## Leishmania donovani LDBPK_040820 (Peptide deformylase)

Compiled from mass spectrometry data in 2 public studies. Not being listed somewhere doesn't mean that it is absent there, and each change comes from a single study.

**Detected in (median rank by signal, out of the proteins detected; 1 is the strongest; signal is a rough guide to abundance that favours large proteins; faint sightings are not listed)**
* axenic amastigotes; no. 840 of 2500 (1 study)
* cultured cells; no. 2900 of 5800 (2 studies, 1600 to 4100)

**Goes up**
* Leishmania donovani ornithine decarboxylase deletion (del-odc) promastigotes; 48 h putrescine starvation vs putrescine-supplemented 0 h: 1.4× (n=3)